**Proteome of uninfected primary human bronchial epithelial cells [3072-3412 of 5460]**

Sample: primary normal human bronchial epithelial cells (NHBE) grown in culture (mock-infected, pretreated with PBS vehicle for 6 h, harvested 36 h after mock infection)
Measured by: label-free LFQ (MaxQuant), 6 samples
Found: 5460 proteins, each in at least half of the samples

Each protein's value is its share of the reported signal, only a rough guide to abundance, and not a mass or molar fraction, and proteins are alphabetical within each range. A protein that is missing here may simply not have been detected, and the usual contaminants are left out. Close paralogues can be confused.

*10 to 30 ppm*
Angio-associated migratory cell protein (AAMP) [Q13685]
Protein AATF (AATF) [Q9NY61]
4-aminobutyrate aminotransferase, mitochondrial (ABAT) [P80404]
sn-1-specific diacylglycerol lipase ABHD11 (ABHD11) [Q8NFV4]
Medium-chain specific acyl-CoA dehydrogenase, mitochondrial (ACADM) [P11310]
Arf-GAP with coiled-coil, ANK repeat and PH domain-containing protein 2 (ACAP2) [Q15057]
Adipocyte enhancer-binding protein 1 (AEBP1) [Q8IUX7]
LIM domain-containing protein ajuba (AJUBA) [Q96IF1]
A-kinase anchor protein 17A (AKAP17A) [Q02040]
RAC-beta serine/threonine-protein kinase (AKT2) [P31751]
Methylmalonate-semialdehyde/malonate-semialdehyde dehydrogenase [acylating], mitochondrial (ALDH6A1) [Q02252]
Chitobiosyldiphosphodolichol beta-mannosyltransferase (ALG1) [Q9BT22]
Alpha-1,3/1,6-mannosyltransferase ALG2 (ALG2) [Q9H553]
tRNA endonuclease ANKZF1 (ANKZF1) [Q9H8Y5]
AP-2 complex subunit sigma (AP2S1) [P53680]
MICOS complex subunit MIC27 (APOOL) [Q6UXV4]
Arginine and glutamate-rich protein 1 (ARGLU1) [Q9NWB6]
Rho GTPase-activating protein 18 (ARHGAP18) [Q8N392]
Rho GTPase-activating protein 32 (ARHGAP32) [A7KAX9]
Protein ARK2N (ARK2N) [Q96B23]
Armadillo repeat-containing protein 10 (ARMC10) [Q8N2F6]
Armadillo repeat-containing protein 6 (ARMC6) [Q6NXE6]
Arpin (ARPIN) [Q7Z6K5]
ATPase family AAA domain-containing protein 3B (ATAD3B) [Q5T9A4]
Autophagy-related protein 9A (ATG9A) [Q7Z3C6]
ATP synthase F(0) complex subunit C1, mitochondrial (ATP5MC1/ATP5MC2/ATP5MC3) [P05496]
ATP synthase F(0) complex subunit k, mitochondrial (ATP5MK) [Q96IX5]
V-type proton ATPase subunit S1 (ATP6AP1) [Q15904]
Ataxin-10 (ATXN10) [Q9UBB4]
Beta-1,4-galactosyltransferase 1 (B4GALT1) [P15291]
BPTF-associated chromatin complex component 1 (BACC1) [Q8IXM2]
BAG family molecular chaperone regulator 5 (BAG5) [Q9UL15]
Pre-mRNA-splicing factor SPF27 (BCAS2) [O75934]
2-oxoisovalerate dehydrogenase subunit alpha, mitochondrial (BCKDHA) [P12694]
Mitochondrial chaperone BCS1 (BCS1L) [Q9Y276]
Biogenesis of lysosome-related organelles complex 1 subunit 5 (BLOC1S5) [Q8TDH9]
Bromodomain-containing protein 4 (BRD4) [O60885]
Glycoprotein-N-acetylgalactosamine 3-beta-galactosyltransferase 1 (C1GALT1) [Q9NS00]
Coiled-coil domain-containing protein 86 (CCDC86) [Q9H6F5]
Cyclin-T1 (CCNT1) [O60563]
CD276 antigen (CD276) [Q5ZPR3]
Macrosialin (CD68) [P34810]
Hsp90 co-chaperone Cdc37-like 1 (CDC37L1) [Q7L3B6]
Cdc42 effector protein 4 (CDC42EP4) [Q9H3Q1]
Cyclin-dependent kinase 2 (CDK2) [P24941]
Cyclin-dependent kinase 4 (CDK4) [P11802]
Cell adhesion molecule CEACAM6 (CEACAM6) [P40199]
Mitochondrial intermembrane space import and assembly protein 40 (CHCHD4) [Q8N4Q1]
Charged multivesicular body protein 3 (CHMP3) [Q9Y3E7]
Carboxymethylenebutenolidase homolog (CMBL) [Q96DG6]
Protein canopy homolog 3 (CNPY3) [Q9BT09]
Bifunctional coenzyme A synthase (COASY) [Q13057]
Conserved oligomeric Golgi complex subunit 1 (COG1) [Q8WTW3]
Conserved oligomeric Golgi complex subunit 4 (COG4) [Q9H9E3]
COMM domain-containing protein 8 (COMMD8) [Q9NX08]
Cytochrome c oxidase subunit 5B, mitochondrial (COX5B) [P10606]
Carnitine O-acetyltransferase (CRAT) [P43155]
Lambda-crystallin homolog (CRYL1) [Q9Y2S2]
Quinone oxidoreductase-like protein 1 (CRYZL1) [O95825]
Cystatin-C (CST3) [P01034]
CBP80/20-dependent translation initiation factor (CTIF) [O43310]
Dual adapter for phosphotyrosine and 3-phosphotyrosine and 3-phosphoinositide (DAPP1) [Q9UN19]
DDB1- and CUL4-associated factor 13 (DCAF13) [Q9NV06]
ATP-dependent RNA helicase DDX24 (DDX24) [Q9GZR7]
Probable ATP-dependent RNA helicase DDX27 (DDX27) [Q96GQ7]
Diacylglycerol kinase eta (DGKH) [Q86XP1]
Dipeptidyl peptidase 2 (DPP7) [Q9UHL4]
Dual oxidase 1 (DUOX1) [Q9NRD9]
Deoxyuridine 5'-triphosphate nucleotidohydrolase, mitochondrial (DUT) [P33316]
Segment polarity protein dishevelled homolog DVL-2 (DVL2) [O14641]
Selenocysteine-specific elongation factor (EEFSEC) [P57772]
Egl nine homolog 1 (EGLN1) [Q9GZT9]
eIF-2-alpha kinase GCN2 (EIF2AK4) [Q9P2K8]
Engulfment and cell motility protein 3 (ELMO3) [Q96BJ8]
Ectopic P granules protein 5 homolog (EPG5) [Q9HCE0]
General transcription and DNA repair factor IIH helicase subunit XPD (ERCC2) [P18074]
ETS domain-containing transcription factor ERF (ERF) [P50548]
ERI1 exoribonuclease 3 (ERI3) [O43414]
Endoplasmic reticulum lectin 1 (ERLEC1) [Q96DZ1]
Erlin-1 (ERLIN1) [O75477]
Exosome complex component RRP41 (EXOSC4) [Q9NPD3]
Protein FAM98B (FAM98B) [Q52LJ0]
FH1/FH2 domain-containing protein 1 (FHOD1) [Q9Y613]
Flotillin-2 (FLOT2) [Q14254]
Focadhesin (FOCAD) [Q5VW36]
pre-rRNA 2'-O-ribose RNA methyltransferase FTSJ3 (FTSJ3) [Q8IY81]
Tissue alpha-L-fucosidase (FUCA1) [P04066]
Alpha-(1,6)-fucosyltransferase (FUT8) [Q9BYC5]
Gamma-aminobutyric acid receptor-associated protein-like 2 (GABARAPL2) [P60520]
N-acetylgalactosamine kinase (GALK2) [Q01415]
Transcriptional repressor p66-alpha (GATAD2A) [Q86YP4]
Transcriptional repressor p66-beta (GATAD2B) [Q8WXI9]
GRIP and coiled-coil domain-containing protein 2 (GCC2) [Q8IWJ2]
Growth/differentiation factor 15 (GDF15) [Q99988]
ADP-ribosylation factor-binding protein GGA3 (GGA3) [Q9NZ52]
Gamma-glutamylcyclotransferase (GGCT) [O75223]
Geranylgeranyl pyrophosphate synthase (GGPS1) [O95749]
Growth hormone-inducible transmembrane protein (GHITM) [Q9H3K2]
Alpha-galactosidase A (GLA) [P06280]
Glutaredoxin-related protein 5, mitochondrial (GLRX5) [Q86SX6]
Guanine nucleotide-binding protein subunit alpha-15 (GNA15) [P30679]
Guanine nucleotide-binding protein G(i) subunit alpha-1 (GNAI1) [P63096]
Bifunctional UDP-N-acetylglucosamine 2-epimerase/N-acetylmannosamine kinase (GNE) [Q9Y223]
Golgi SNAP receptor complex member 2 (GOSR2) [O14653]
Beta-adrenergic receptor kinase 1 (GRK2) [P25098]
Gasdermin-A (GSDMA) [Q96QA5]
GSK3B-interacting protein (GSKIP) [Q9P0R6]
GDH/6PGL endoplasmic bifunctional protein (H6PD) [O95479]
Holocytochrome c-type synthase (HCCS) [P53701]
Histone deacetylase 2 (HDAC2) [Q92769]
Haloacid dehalogenase-like hydrolase domain-containing protein 3 (HDHD3) [Q9BSH5]
HEAT repeat-containing protein 5B (HEATR5B) [Q9P2D3]
Adenosine 5'-monophosphoramidase HINT3 (HINT3) [Q9NQE9]
Heme oxygenase 1 (HMOX1) [P09601]
Hippocalcin-like protein 1 (HPCAL1) [P37235]
GTPase HRas (HRAS) [P01112]
Heat shock-related 70 kDa protein 2 (HSPA2) [P54652]
Serine protease HTRA2, mitochondrial (HTRA2) [O43464]
Putative hydroxypyruvate isomerase (HYI) [Q5T013]
Iduronate 2-sulfatase (IDS) [P22304]
Interferon-induced protein with tetratricopeptide repeats 5 (IFIT5) [Q13325]
Inhibitor of nuclear factor kappa-B kinase subunit beta (IKBKB) [O14920]
Integrin-linked kinase-associated serine/threonine phosphatase 2C (ILKAP) [Q9H0C8]
Phosphatidylinositide phosphatase SAC2 (INPP5F) [Q9Y2H2]
Phosphatidylinositol 3,4,5-trisphosphate 5-phosphatase 2 (INPPL1) [O15357]
Integrator complex subunit 3 (INTS3) [Q68E01]
Integrator complex subunit 6 (INTS6) [Q9UL03]
Importin-11 (IPO11) [Q9UI26]
Insulin receptor substrate 2 (IRS2) [Q9Y4H2]
Integrin beta-8 (ITGB8) [P26012]
Inositol 1,4,5-trisphosphate-gated calcium channel ITPR2 (ITPR2) [Q14571]
Protein jagunal homolog 1 (JAGN1) [Q8N5M9]
Tyrosine-protein kinase JAK1 (JAK1) [P23458]
E3 ubiquitin-protein ligase KCMF1 (KCMF1) [Q9P0J7]
Importin subunit alpha-1 (KPNA2) [P52292]
La-related protein 4B (LARP4B) [Q92615]
Leucine--tRNA ligase, mitochondrial (LARS2) [Q15031]
Ribosomal biogenesis protein LAS1L (LAS1L) [Q9Y4W2]
RNA polymerase-associated protein LEO1 (LEO1) [Q8WVC0]
Galectin-8 (LGALS8) [O00214]
LIM domain-containing protein 1 (LIMD1) [Q9UGP4]
Lysophosphatidylcholine acyltransferase 1 (LPCAT1) [Q8NF37]
Phosphatidate phosphatase LPIN3 (LPIN3) [Q9BQK8]
Leucine-rich repeat and calponin homology domain-containing protein 4 (LRCH4) [O75427]
Leucine-rich repeat-containing protein 1 (LRRC1) [Q9BTT6]
Leucine-rich repeat-containing protein 57 (LRRC57) [Q8N9N7]
U6 snRNA-associated Sm-like protein LSm1 (LSM1) [O15116]
Protein mab-21-like 4 (MAB21L4) [Q08AI8]
Dual specificity mitogen-activated protein kinase kinase 7 (MAP2K7) [O14733]
MAP kinase-activated protein kinase 3 (MAPKAPK3) [Q16644]
Mini-chromosome maintenance complex-binding protein (MCMBP) [Q9BTE3]
Methyl-CpG-binding protein 2 (MECP2) [P51608]
Alpha-1,6-mannosyl-glycoprotein 2-beta-N-acetylglucosaminyltransferase (MGAT2) [Q10469]
[F-actin]-monooxygenase MICAL3 (MICAL3) [Q7RTP6]
E3 ubiquitin-protein ligase makorin-2 (MKRN2) [Q9H000]
Target of rapamycin complex subunit LST8 (MLST8) [Q9BVC4]
Large ribosomal subunit protein uL14m (MRPL14) [Q6P1L8]
Large ribosomal subunit protein uL2m (MRPL2) [Q5T653]
Large ribosomal subunit protein uL24m (MRPL24) [Q96A35]
Large ribosomal subunit protein bL28m (MRPL28) [Q13084]
Large ribosomal subunit protein uL30m (MRPL30) [Q8TCC3]
Large ribosomal subunit protein mL40 (MRPL40) [Q9NQ50]
Large ribosomal subunit protein mL49 (MRPL49) [Q13405]
Small ribosomal subunit protein bS16m (MRPS16) [Q9Y3D3]
Small ribosomal subunit protein mS40 (MRPS18B) [Q9Y676]
Small ribosomal subunit protein uS3m (MRPS24) [Q96EL2]
Small ribosomal subunit protein mS27 (MRPS27) [Q92552]
Small ribosomal subunit protein mS33 (MRPS33) [Q9Y291]
Methylsterol monooxygenase 1 (MSMO1) [Q15800]
Mitochondrial peptide methionine sulfoxide reductase (MSRA) [Q9UJ68]
Macrophage-stimulating protein receptor (MST1R) [Q04912]
Microtubule cross-linking factor 1 (MTCL1) [Q9Y4B5]
Phosphatidylinositol-3-phosphate phosphatase MTMR1 (MTMR1) [Q13613]
Phosphatidylinositol-3,5-bisphosphate 3-phosphatase MTMR3 (MTMR3) [Q13615]
Methionine synthase (MTR) [Q99707]
Myeloid differentiation primary response protein MyD88 (MYD88) [Q99836]
N-alpha-acetyltransferase 25, NatB auxiliary subunit (NAA25) [Q14CX7]
N-alpha-acetyltransferase 35, NatC auxiliary subunit (NAA35) [Q5VZE5]
Neurobeachin-like protein 1 (NBEAL1) [Q6ZS30]
NADH dehydrogenase [ubiquinone] 1 alpha subcomplex subunit 7 (NDUFA7) [O95182]
NADH dehydrogenase [ubiquinone] 1 alpha subcomplex assembly factor 4 (NDUFAF4) [Q9P032]
NADH dehydrogenase [ubiquinone] iron-sulfur protein 4, mitochondrial (NDUFS4) [O43181]
Negative elongation factor A (NELFA) [Q9H3P2]
Ribosome quality control complex subunit NEMF (NEMF) [O60524]
Neudesin (NENF) [Q9UMX5]
Neurofibromin (NF1) [P21359]
NFU1 iron-sulfur cluster scaffold homolog, mitochondrial (NFU1) [Q9UMS0]
NACHT, LRR and PYD domains-containing protein 2 (NLRP2) [Q9NX02]
60S ribosomal export protein NMD3 (NMD3) [Q96D46]
Nucleolar protein 16 (NOP16) [Q9Y3C1]
Neurogenic locus notch homolog protein 2 (NOTCH2) [Q04721]
Cytosolic Fe-S cluster assembly factor NUBP2 (NUBP2) [Q9Y5Y2]
Diphosphoinositol polyphosphate phosphohydrolase 3-beta (NUDT11) [Q96G61]
Nucleoporin NUP188 (NUP188) [Q5SRE5]
2'-5'-oligoadenylate synthase 1 (OAS1) [P00973]
2'-5'-oligoadenylate synthase 3 (OAS3) [Q9Y6K5]
Protein PALS1 (PALS1) [Q8N3R9]
PDZ domain-containing protein 11 (PDZD11) [Q5EBL8]
Plasmanylethanolamine desaturase 1 (PEDS1) [A5PLL7]
Prefoldin subunit 2 (PFDN2) [Q9UHV9]
Geranylgeranyl transferase type-1 subunit beta (PGGT1B) [P53609]
Glucose 1,6-bisphosphate synthase (PGM2L1) [Q6PCE3]
Pleckstrin homology-like domain family A member 2 (PHLDA2) [Q53GA4]
Pleckstrin homology-like domain family B member 1 (PHLDB1) [Q86UU1]
Phosphatidylinositol 4-kinase beta (PI4KB) [Q9UBF8]
Piezo-type mechanosensitive ion channel component 1 (PIEZO1) [Q92508]
GPI-anchor transamidase (PIGK) [Q92643]
Cytosolic phospholipase A2 (PLA2G4A) [P47712]
Cytosolic phospholipase A2 beta (PLA2G4B) [P0C869]
1-phosphatidylinositol 4,5-bisphosphate phosphodiesterase delta-3 (PLCD3) [Q8N3E9]
Pleckstrin homology domain-containing family M member 1 (PLEKHM1) [Q9Y4G2]
Phospholipid scramblase 3 (PLSCR3) [Q9NRY6]
Plexin-A2 (PLXNA2) [O75051]
Bifunctional polynucleotide phosphatase/kinase (PNKP) [Q96T60]
Amidophosphoribosyltransferase (PPAT) [Q06203]
Serine/threonine-protein phosphatase 4 regulatory subunit 2 (PPP4R2) [Q9NY27]
Serine/threonine-protein phosphatase 6 catalytic subunit (PPP6C) [O00743]
Polyglutamine-binding protein 1 (PQBP1) [O60828]
5'-AMP-activated protein kinase subunit beta-2 (PRKAB2) [O43741]
U4/U6 small nuclear ribonucleoprotein Prp31 (PRPF31) [Q8WWY3]
Phosphatidylserine synthase 2 (PTDSS2) [Q9BVG9]
Tyrosine-protein phosphatase non-receptor type 14 (PTPN14) [Q15678]
Receptor-type tyrosine-protein phosphatase epsilon (PTPRE) [P23469]
Pumilio homolog 3 (PUM3) [Q15397]
Pseudouridylate synthase 7 homolog (PUS7) [Q96PZ0]
Pyrroline-5-carboxylate reductase 2 (PYCR2) [Q96C36]
Pyrroline-5-carboxylate reductase 3 (PYCR3) [Q53H96]
Uncharacterized protein FLJ45252 (Q6ZSR9)
Ras-related protein Rab-3D (RAB3D) [O95716]
Ras-related protein Rab-43 (RAB43) [Q86YS6]
Ras-related protein Rab-4A (RAB4A) [P20338]
Ras-related protein Rab-8B (RAB8B) [Q92930]
Rab GTPase-binding effector protein 1 (RABEP1) [Q15276]
RalA-binding protein 1 (RALBP1) [Q15311]
Ras GTPase-activating protein nGAP (RASAL2) [Q9UJF2]
RNA-binding protein 26 (RBM26) [Q5T8P6]
RNA-binding protein 27 (RBM27) [Q9P2N5]
Reticulophagy regulator 3 (RETREG3) [Q86VR2]
E3 ubiquitin-protein ligase RING1 (RING1) [Q06587]
Serine/threonine-protein kinase RIO3 (RIOK3) [O14730]
RNA ligase 1 (RLIG1) [Q8N999]
Regulator of MON1-CCZ1 complex (RMC1) [Q96DM3]
E3 ubiquitin-protein ligase RNF114 (RNF114) [Q9Y508]
RING finger protein 214 (RNF214) [Q8ND24]
Replication protein A 70 kDa DNA-binding subunit (RPA1) [P27694]
RNA polymerase II-associated protein 1 (RPAP1) [Q9BWH6]
Ribosomal protein uL30-like (RPL7L1) [Q6DKI1]
Pseudouridylate synthase RPUSD2 (RPUSD2) [Q8IZ73]
GTP-binding protein RAD (RRAD) [P55042]
Ribosomal RNA-processing protein 7 homolog A (RRP7A) [Q9Y3A4]
Scaffold attachment factor B2 (SAFB2) [Q14151]
Scavenger receptor class B member 1 (SCARB1) [Q8WTV0]
Stearoyl-CoA desaturase 5 (SCD5) [Q86SK9]
N-terminal kinase-like protein (SCYL1) [Q96KG9]
SH2 domain-containing protein 4A (SH2D4A) [Q9H788]
SH2 domain-containing protein 5 (SH2D5) [Q6ZV89]
Serine hydroxymethyltransferase, cytosolic (SHMT1) [P34896]
Sedoheptulokinase (SHPK) [Q9UHJ6]
NAD-dependent protein deacetylase sirtuin-2 (SIRT2) [Q8IXJ6]
Electrogenic aspartate/glutamate antiporter SLC25A12, mitochondrial (SLC25A12) [O75746]
Mitochondrial glutamate carrier 1 (SLC25A22) [Q9H936]
SLC35A4 upstream open reading frame protein (SLC35A4) [L0R6Q1]
Choline transporter-like protein 1 (SLC44A1) [Q8WWI5]
High affinity cationic amino acid transporter 1 (SLC7A1) [P30825]
Survival of motor neuron-related-splicing factor 30 (SMNDC1) [O75940]
Protein-lysine N-trimethyltransferase SMYD5 (SMYD5) [Q6GMV2]
SNARE-associated protein Snapin (SNAPIN) [O95295]
Beta-2-syntrophin (SNTB2) [Q13425]
SPARC (SPARC) [P09486]
Maspardin (SPG21) [Q9NZD8]
Signal peptide peptidase-like 2A (SPPL2A) [Q8TCT8]
Splicing regulatory glutamine/lysine-rich protein 1 (SREK1) [Q8WXA9]
Signal recognition particle 19 kDa protein (SRP19) [P09132]
Serine/arginine-rich splicing factor 6 (SRSF6) [Q13247]
Protein phosphatase Slingshot homolog 1 (SSH1) [Q8WYL5]
Signal transducing adapter molecule 2 (STAM2) [O75886]
Double-stranded RNA-binding protein Staufen homolog 2 (STAU2) [Q9NUL3]
Serine/threonine-protein kinase 17A (STK17A) [Q9UEE5]
Syntaxin-18 (STX18) [Q9P2W9]
Syntaxin-6 (STX6) [O43752]
Syntaxin-binding protein 3 (STXBP3) [O00186]
Syntaxin-binding protein 5 (STXBP5) [Q5T5C0]
Sulfotransferase 1A1 (SULT1A1/SULT1A2) [P50225]
Transcription elongation factor SPT6 (SUPT6H) [Q7KZ85]
Symplekin (SYMPK) [Q92797]
Nesprin-1 (SYNE1) [Q8NF91]
Synaptogyrin-2 (SYNGR2) [O43760]
Synaptojanin-2-binding protein (SYNJ2BP) [P57105]
TGF-beta-activated kinase 1 and MAP3K7-binding protein 1 (TAB1) [Q15750]
TBC1 domain family member 10A (TBC1D10A) [Q9BXI6]
TBC1 domain family member 15 (TBC1D15) [Q8TC07]
TBC1 domain family member 17 (TBC1D17) [Q9HA65]
TRPM8 channel-associated factor 2 (TCAF2) [A6NFQ2]
T-complex protein 11-like protein 1 (TCP11L1) [Q9NUJ3]
Complex I assembly factor TIMMDC1, mitochondrial (TIMMDC1) [Q9NPL8]
Triokinase/FMN cyclase (TKFC) [Q3LXA3]
Transmembrane 9 superfamily member 1 (TM9SF1) [O15321]
Bax inhibitor 1 (TMBIM6) [P55061]
Transmembrane and coiled-coil domain protein 3 (TMCC3) [Q9ULS5]
Transmembrane emp24 domain-containing protein 1 (TMED1) [Q13445]
Transmembrane protein 245 (TMEM245) [Q9H330]
Transmembrane protein 41A (TMEM41A) [Q96HV5]
Transmembrane protein 87A (TMEM87A) [Q8NBN3]
Transmembrane protease serine 11D (TMPRSS11D) [O60235]
Tumor necrosis factor alpha-induced protein 2 (TNFAIP2) [Q03169]
TNFAIP3-interacting protein 1 (TNIP1) [Q15025]
Tumor protein D53 (TPD52L1) [Q16890]
E3 ubiquitin ligase TRAF3IP2 (TRAF3IP2) [O43734]
TNF receptor-associated factor 6 (TRAF6) [Q9Y4K3]
E3 ubiquitin-protein ligase TRIM56 (TRIM56) [Q9BRZ2]
Pachytene checkpoint protein 2 homolog (TRIP13) [Q15645]
Gamma-taxilin (TXLNG) [Q9NUQ3]
Ubiquitin conjugation factor E4 A (UBE4A) [Q14139]
Upstream-binding protein 1 (UBP1) [Q9NZI7]
E3 ubiquitin-protein ligase UBR5 (UBR5) [O95071]
Uridine-cytidine kinase 2 (UCK2) [Q9BZX2]
Ubiquitin carboxyl-terminal hydrolase 4 (USP4) [Q13107]
Ubiquitin carboxyl-terminal hydrolase 8 (USP8) [P40818]
U3 small nucleolar RNA-associated protein 15 homolog (UTP15) [Q8TED0]
U3 small nucleolar RNA-associated protein 18 homolog (UTP18) [Q9Y5J1]
U3 small nucleolar RNA-associated protein 4 homolog (UTP4) [Q969X6]
UDP-glucuronic acid decarboxylase 1 (UXS1) [Q8NBZ7]
Protein VAC14 homolog (VAC14) [Q08AM6]
Villin-like protein (VILL) [O15195]
Syndetin (VPS50) [Q96JG6]
Vesicle transport through interaction with t-SNAREs homolog 1A (VTI1A) [Q96AJ9]
WW domain-binding protein 2 (WBP2) [Q969T9]
Ribosome biogenesis protein WDR12 (WDR12) [Q9GZL7]
WD repeat-containing protein 37 (WDR37) [Q9Y2I8]
WD repeat-containing protein 55 (WDR55) [Q9H6Y2]
WD repeat-containing protein 91 (WDR91) [A4D1P6]
Pre-mRNA-splicing factor SYF1 (XAB2) [Q9HCS7]
Xanthine dehydrogenase/oxidase (XDH) [P47989]
Exportin-4 (XPO4) [Q9C0E2]
Exportin-T (XPOT) [O43592]
Xylulose kinase (XYLB) [O75191]
YTH domain-containing family protein 1 (YTHDF1) [Q9BYJ9]
Zinc finger CCCH domain-containing protein 7B (ZC3H7B) [Q9UGR2]
Zinc finger CCCH-type antiviral protein 1-like (ZC3HAV1L) [Q96H79]
Abscission/NoCut checkpoint regulator (ZFYVE19) [Q96K21]
NFX1-type zinc finger-containing protein 1 (ZNFX1) [Q9P2E3]